== Schizosaccharomyces pombe npc2, Phosphatidylglycerol/phosphatidylinositol transfer protein ==

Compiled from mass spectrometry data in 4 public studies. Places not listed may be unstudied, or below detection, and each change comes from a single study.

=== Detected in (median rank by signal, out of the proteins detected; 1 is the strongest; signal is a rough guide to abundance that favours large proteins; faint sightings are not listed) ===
- cultured cells: rank 1300 of 2400 (2 studies, 820 to 1800)

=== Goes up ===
- phosphate-free medium for 4 h vs before starvation [Schizosaccharomyces pombe whole-cell lysates]: 1.7-fold
- phosphate-free medium for 8 h vs before starvation [Schizosaccharomyces pombe whole-cell lysates]: 1.7-fold
- phosphate-free medium for 12 h vs before starvation [Schizosaccharomyces pombe whole-cell lysates]: 1.9-fold
- phosphate-free medium for 24 h vs before starvation [Schizosaccharomyces pombe whole-cell lysates]: 1.9-fold
- phosphate starvation for 12 h vs phosphate-replete medium [culture medium of Schizosaccharomyces pombe cells grown in defined synthetic medium for 12 h]: 2.6-fold (n=3)